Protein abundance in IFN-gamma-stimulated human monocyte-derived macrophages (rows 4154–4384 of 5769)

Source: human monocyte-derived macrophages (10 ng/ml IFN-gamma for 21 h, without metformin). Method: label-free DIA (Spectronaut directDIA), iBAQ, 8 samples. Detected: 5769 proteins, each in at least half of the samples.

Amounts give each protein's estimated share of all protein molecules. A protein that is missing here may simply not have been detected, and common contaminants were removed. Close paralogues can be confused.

Integrin beta-8 (ITGB8): 3.4 ppm; E3 ubiquitin-protein ligase ARIH2 (ARIH2): 3.4 ppm; AP-5 complex subunit zeta-1 (AP5Z1): 3.4 ppm; Lysine-specific demethylase 2A (KDM2A): 3.4 ppm; Plexin-D1 (PLXND1): 3.4 ppm; Phosphorylase b kinase gamma catalytic chain, liver/testis isoform (PHKG2): 3.4 ppm; E3 ubiquitin-protein ligase RING2 (RNF2): 3.4 ppm; Ubiquitin carboxyl-terminal hydrolase MINDY-3 (MINDY3): 3.4 ppm; Microtubule nucleation factor SSNA1 (SSNA1): 3.4 ppm; Adenylate kinase isoenzyme 6 (AK6): 3.4 ppm; Riboflavin kinase (RFK): 3.4 ppm; General transcription factor 3C polypeptide 5 (GTF3C5): 3.4 ppm; Interleukin-2 receptor subunit alpha (IL2RA): 3.4 ppm; FGFR1 oncogene partner 2 (FGFR1OP2): 3.4 ppm; YLP motif-containing protein 1 (YLPM1): 3.4 ppm; Calmin (CLMN): 3.4 ppm; Ubiquinol-cytochrome c reductase complex assembly factor 2 (UQCC2): 3.4 ppm; Cullin-4B (CUL4B): 3.4 ppm; Protein tweety homolog 3 (TTYH3): 3.4 ppm; Protein FAM98A (FAM98A): 3.4 ppm; Complement C3 (C3): 3.4 ppm.
Plasma membrane ascorbate-dependent reductase CYBRD1 (CYBRD1): 3.4 ppm; Vacuolar fusion protein MON1 homolog B (MON1B): 3.4 ppm; RNA-binding protein 26 (RBM26): 3.4 ppm; Anaphase-promoting complex subunit 7 (ANAPC7): 3.4 ppm; Nitric oxide synthase-interacting protein (NOSIP): 3.3 ppm; DENN domain-containing protein 4C (DENND4C): 3.3 ppm; Tuftelin-interacting protein 11 (TFIP11): 3.3 ppm; 1-acyl-sn-glycerol-3-phosphate acyltransferase alpha (AGPAT1): 3.3 ppm; Acetyl-CoA carboxylase 1 (ACACA): 3.3 ppm; Transcriptional repressor p66-beta (GATAD2B): 3.3 ppm; (3R)-3-hydroxyacyl-CoA dehydrogenase (HSD17B8): 3.3 ppm; Transmembrane protein 263 (TMEM263): 3.3 ppm; Queuine tRNA-ribosyltransferase accessory subunit 2 (QTRT2): 3.3 ppm; Transmembrane protein 14C (TMEM14C): 3.3 ppm; TSC22 domain family protein 2 (TSC22D2): 3.3 ppm; MICAL-like protein 1 (MICALL1): 3.3 ppm; Vitelline membrane outer layer protein 1 homolog (VMO1): 3.3 ppm; E3 ubiquitin-protein ligase KCMF1 (KCMF1): 3.3 ppm; Membrane cofactor protein (CD46): 3.3 ppm; Alpha-mannosidase 2C1 (MAN2C1): 3.3 ppm; U3 small nucleolar ribonucleoprotein protein IMP3 (IMP3): 3.3 ppm.
Transmembrane and coiled-coil domain protein 3 (TMCC3): 3.3 ppm; Ribonuclease H2 subunit A (RNASEH2A): 3.3 ppm; Glucoside xylosyltransferase 1 (GXYLT1): 3.3 ppm; Peroxisomal biogenesis factor 3 (PEX3): 3.3 ppm; E3 ubiquitin-protein ligase RNF185 (RNF185): 3.3 ppm; BAG family molecular chaperone regulator 5 (BAG5): 3.3 ppm; DGAT1/2-independent enzyme synthesizing storage lipids (TMEM68): 3.3 ppm; GDP-fucose protein O-fucosyltransferase 2 (POFUT2): 3.3 ppm; PDZ and LIM domain protein 1 (PDLIM1): 3.3 ppm; Golgi integral membrane protein 4 (GOLIM4): 3.3 ppm; WD repeat domain phosphoinositide-interacting protein 1 (WIPI1): 3.3 ppm; WD repeat-containing protein 20 (WDR20): 3.3 ppm; Periodic tryptophan protein 1 homolog (PWP1): 3.3 ppm; Ankyrin repeat and LEM domain-containing protein 2 (ANKLE2): 3.3 ppm; Protein C-mannosyl-transferase DPY19L1 (DPY19L1): 3.3 ppm; Coiled-coil domain-containing protein 43 (CCDC43): 3.3 ppm; Beta-taxilin (TXLNB): 3.3 ppm; Zinc finger ZZ-type and EF-hand domain-containing protein 1 (ZZEF1): 3.3 ppm; CMRF35-like molecule 1 (CD300LF): 3.3 ppm; Perilipin-2 (PLIN2): 3.3 ppm; Metallothionein-1H (MT1H): 3.2 ppm.
Probable ATP-dependent RNA helicase DDX27 (DDX27): 3.2 ppm; TRIO and F-actin-binding protein (TRIOBP): 3.2 ppm; SHC-transforming protein 1 (SHC1): 3.2 ppm; AP-5 complex subunit sigma-1 (AP5S1): 3.2 ppm; Septin-8 (SEPTIN8): 3.2 ppm; Alpha-(1,6)-fucosyltransferase (FUT8): 3.2 ppm; Large ribosomal subunit protein uL4m (MRPL4): 3.2 ppm; RING1 and YY1-binding protein (RYBP): 3.2 ppm; Serine hydrolase BPHL (BPHL): 3.2 ppm; Probable ATP-dependent RNA helicase DDX47 (DDX47): 3.2 ppm; Bifunctional polynucleotide phosphatase/kinase (PNKP): 3.2 ppm; Coiled-coil domain-containing protein 90B, mitochondrial (CCDC90B): 3.2 ppm; Interferon regulatory factor 4 (IRF4): 3.2 ppm; Retinol dehydrogenase 13 (RDH13): 3.2 ppm; Zinc finger CCCH domain-containing protein 11A (ZC3H11A): 3.2 ppm; Myotubularin-related protein 9 (MTMR9): 3.2 ppm; ADP-ribosylation factor-like protein 2-binding protein (ARL2BP): 3.2 ppm; PCI domain-containing protein 2 (PCID2): 3.2 ppm; Uncharacterized protein FAM241A (FAM241A): 3.2 ppm; WD repeat-containing protein 48 (WDR48): 3.2 ppm; Myb-binding protein 1A (MYBBP1A): 3.2 ppm.
Ribosome biogenesis protein BOP1 (BOP1): 3.2 ppm; H(+)/Cl(-) exchange transporter 3 (CLCN3): 3.2 ppm; Tudor and KH domain-containing protein (TDRKH): 3.2 ppm; Leucine zipper transcription factor-like protein 1 (LZTFL1): 3.2 ppm; Ribosomal RNA processing protein 1 homolog A (RRP1): 3.2 ppm; Polyprenol dehydrogenase (DHRSX): 3.2 ppm; Protein HIDE1 (HIDE1): 3.2 ppm; Ubiquitin-conjugating enzyme E2 G1 (UBE2G1): 3.2 ppm; Mitogen-activated protein kinase kinase kinase 2 (MAP3K2): 3.2 ppm; Serine/threonine-protein kinase VRK1 (VRK1): 3.2 ppm; Ubiquitin carboxyl-terminal hydrolase 16 (USP16): 3.1 ppm; Protein jagunal homolog 1 (JAGN1): 3.1 ppm; N-alpha-acetyltransferase 25, NatB auxiliary subunit (NAA25): 3.1 ppm; Thioredoxin-like protein 4A (TXNL4A): 3.1 ppm; Threonine--tRNA ligase, mitochondrial (TARS2): 3.1 ppm; 17-beta-hydroxysteroid dehydrogenase 13 (HSD17B13): 3.1 ppm; Phospholipid transfer protein (PLTP): 3.1 ppm; HBS1-like protein (HBS1L): 3.1 ppm; Vesicle transport protein USE1 (USE1): 3.1 ppm; Death domain-associated protein 6 (DAXX): 3.1 ppm; Zinc finger CCCH domain-containing protein 18 (ZC3H18): 3.1 ppm.
Coiled-coil domain-containing protein 12 (CCDC12): 3.1 ppm; Inositol-tetrakisphosphate 1-kinase (ITPK1): 3.1 ppm; Uridine-cytidine kinase 2 (UCK2): 3.1 ppm; Caspase-6 (CASP6): 3.1 ppm; PDZ domain-containing protein GIPC1 (GIPC1): 3.1 ppm; TGF-beta-activated kinase 1 and MAP3K7-binding protein 2 (TAB2): 3.1 ppm; Ubiquitin carboxyl-terminal hydrolase 19 (USP19): 3.1 ppm; Serine/threonine-protein kinase mTOR (MTOR): 3.1 ppm; Trimeric intracellular cation channel type B (TMEM38B): 3.1 ppm; Inner nuclear membrane protein Man1 (LEMD3): 3.1 ppm; DnaJ homolog subfamily B member 2 (DNAJB2): 3.1 ppm; Negative elongation factor B (NELFB): 3.1 ppm; Small ribosomal subunit protein bS6m (MRPS6): 3.1 ppm; AN1-type zinc finger protein 6 (ZFAND6): 3.1 ppm; Phosphatidylinositol-3-phosphate phosphatase MTMR1 (MTMR1): 3.1 ppm; FHF complex subunit HOOK interacting protein 2A (FHIP2A): 3.1 ppm; 5'-AMP-activated protein kinase subunit gamma-2 (PRKAG2): 3.1 ppm; Protein pelota homolog (PELO): 3.1 ppm; Protein argonaute-2 (AGO2): 3.1 ppm; E3 ubiquitin-protein ligase RNF149 (RNF149): 3.1 ppm; DNA replication licensing factor MCM5 (MCM5): 3.1 ppm.
TNF receptor-associated factor 6 (TRAF6): 3.1 ppm; TBC1 domain family member 23 (TBC1D23): 3.1 ppm; Sialin (SLC17A5): 3.1 ppm; Ras GTPase-activating protein 2 (RASA2): 3.1 ppm; Protein phosphatase 1 regulatory subunit 3D (PPP1R3D): 3.1 ppm; Adhesion G protein-coupled receptor E1 (ADGRE1): 3.1 ppm; Ubiquitin-like protein 7 (UBL7): 3.1 ppm; Proteasome assembly chaperone 2 (PSMG2): 3 ppm; RUS family member 1 (RUSF1): 3 ppm; Diacylglycerol kinase zeta (DGKZ): 3 ppm; WD repeat-containing protein 70 (WDR70): 3 ppm; Neutrophil elastase (ELANE): 3 ppm; Zinc finger FYVE domain-containing protein 26 (ZFYVE26): 3 ppm; Nucleus accumbens-associated protein 1 (NACC1): 3 ppm; FAD-dependent oxidoreductase domain-containing protein 1 (FOXRED1): 3 ppm; Oxysterol-binding protein-related protein 1 (OSBPL1A): 3 ppm; Cell death regulator Aven (AVEN): 3 ppm; Leucine-rich repeat serine/threonine-protein kinase 2 (LRRK2): 3 ppm; RNA-binding protein 12B (RBM12B): 3 ppm; Cyclin-K (CCNK): 3 ppm; DNA replication licensing factor MCM6 (MCM6): 3 ppm.
Coiled-coil domain-containing protein 83 (CCDC83): 3 ppm; C-X-C motif chemokine 5 (CXCL5): 3 ppm; Transmembrane and ubiquitin-like domain-containing protein 2 (TMUB2): 3 ppm; Ribosomal RNA small subunit methyltransferase NEP1 (EMG1): 3 ppm; TRAF2 and NCK-interacting protein kinase (TNIK): 3 ppm; Gamma-adducin (ADD3): 3 ppm; MORF4 family-associated protein 1 (MRFAP1): 3 ppm; E3 ubiquitin-protein ligase RING1 (RING1): 3 ppm; ASNSD1 upstream open reading frame protein (ASDURF): 3 ppm; Methionine-R-sulfoxide reductase B2, mitochondrial (MSRB2): 3 ppm; 2-oxoadipate dehydrogenase complex component E1 (DHTKD1): 3 ppm; Seipin (BSCL2): 3 ppm; O-phosphoseryl-tRNA(Sec) selenium transferase (SEPSECS): 3 ppm; Large ribosomal subunit protein bL20m (MRPL20): 3 ppm; Osteoclast-associated immunoglobulin-like receptor (OSCAR): 3 ppm; Ras association domain-containing protein 4 (RASSF4): 3 ppm; Protein RUFY3 (RUFY3): 3 ppm; Signal transducer and activator of transcription 5B (STAT5B): 3 ppm; Leucine-rich repeat and WD repeat-containing protein 1 (LRWD1): 3 ppm; Torsin-3A (TOR3A): 2.9 ppm; WD repeat-containing protein 55 (WDR55): 2.9 ppm.
Syntaxin-17 (STX17): 2.9 ppm; Mitochondrial inner membrane protein Mpv17 (MPV17): 2.9 ppm; Nucleotidyltransferase MB21D2 (MB21D2): 2.9 ppm; N(6)-adenosine-methyltransferase catalytic subunit METTL3 (METTL3): 2.9 ppm; Solute carrier family 35 member F6 (SLC35F6): 2.9 ppm; Large ribosomal subunit protein uL3m (MRPL3): 2.9 ppm; E3 ubiquitin-protein ligase RNF126 (RNF126): 2.9 ppm; Serine/threonine-protein kinase D2 (PRKD2): 2.9 ppm; TBC1 domain family member 1 (TBC1D1): 2.9 ppm; Zinc finger CCCH-type with G patch domain-containing protein (ZGPAT): 2.9 ppm; RRP12-like protein (RRP12): 2.9 ppm; BLOC-2 complex member HPS5 (HPS5): 2.9 ppm; Oxysterol-binding protein-related protein 3 (OSBPL3): 2.9 ppm; ER degradation-enhancing alpha-mannosidase-like protein 2 (EDEM2): 2.9 ppm; Golgin subfamily A member 4 (GOLGA4): 2.9 ppm; Double-stranded RNA-binding protein Staufen homolog 2 (STAU2): 2.9 ppm; Metalloproteinase inhibitor 1 (TIMP1): 2.9 ppm; Protein C10 (C12orf57): 2.9 ppm; Crooked neck-like protein 1 (CRNKL1): 2.9 ppm; Spastin (SPAST): 2.9 ppm; Glucosamine-6-phosphate deaminase 2 (GNPDA2): 2.9 ppm.
NF-kappa-B-activating protein (NKAP): 2.9 ppm; Pre-mRNA-splicing factor 38B (PRPF38B): 2.9 ppm; Nucleolar protein 11 (NOL11): 2.9 ppm; Phosphatidylinositol 4-kinase type 2-beta (PI4K2B): 2.9 ppm; Sideroflexin-5 (SFXN5): 2.9 ppm; 6-phosphofructo-2-kinase/fructose-2,6-bisphosphatase 4 (PFKFB4): 2.9 ppm; Lymphocyte antigen 75 (LY75): 2.9 ppm; DENN domain-containing protein 1A (DENND1A): 2.9 ppm; Abscission/NoCut checkpoint regulator (ZFYVE19): 2.9 ppm; Probable ATP-dependent RNA helicase DDX60-like (DDX60L): 2.9 ppm; Autophagy-related protein 9A (ATG9A): 2.9 ppm; DNA polymerase delta subunit 2 (POLD2): 2.9 ppm; Methylmalonic aciduria type A protein, mitochondrial (MMAA): 2.9 ppm; Chronophin (PDXP): 2.9 ppm; Serine racemase (SRR): 2.9 ppm; CLIP-associating protein 1 (CLASP1): 2.9 ppm; Sorting nexin-24 (SNX24): 2.9 ppm; Kinesin light chain 4 (KLC4): 2.8 ppm; GPI ethanolamine phosphate transferase 2, catalytic subunit (PIGG): 2.8 ppm; Interferon regulatory factor 3 (IRF3): 2.8 ppm; Nicotinamide riboside kinase 1 (NMRK1): 2.8 ppm.
Conserved oligomeric Golgi complex subunit 7 (COG7): 2.8 ppm; RAB11-binding protein RELCH (RELCH): 2.8 ppm; Mediator of RNA polymerase II transcription subunit 22 (MED22): 2.8 ppm; Vacuolar protein sorting-associated protein 8 homolog (VPS8): 2.8 ppm; Exportin-4 (XPO4): 2.8 ppm; Histidine--tRNA ligase, mitochondrial (HARS2): 2.8 ppm; N-acetylglucosamine-1-phosphotransferase subunits alpha/beta (GNPTAB): 2.8 ppm; Protein CLN8 (CLN8): 2.8 ppm; tRNA (guanine(27)-N(2))-dimethyltransferase (TRMT1L): 2.8 ppm; Neurobeachin-like protein 2 (NBEAL2): 2.8 ppm; FYVE, RhoGEF and PH domain-containing protein 4 (FGD4): 2.8 ppm; Sec1 family domain-containing protein 2 (SCFD2): 2.8 ppm; E3 ubiquitin-protein ligase Itchy homolog (ITCH): 2.8 ppm; Protein-S-isoprenylcysteine O-methyltransferase (ICMT): 2.8 ppm; Conserved oligomeric Golgi complex subunit 2 (COG2): 2.8 ppm; Fucose-1-phosphate guanylyltransferase (FPGT): 2.8 ppm; Retinoblastoma-binding protein 5 (RBBP5): 2.8 ppm; Nuclear cap-binding protein subunit 3 (NCBP3): 2.8 ppm; BAR/IMD domain-containing adapter protein 2 (BAIAP2): 2.8 ppm; THO complex subunit 2 (THOC2): 2.8 ppm; Dynein axonemal assembly factor 10 (DNAAF10): 2.8 ppm.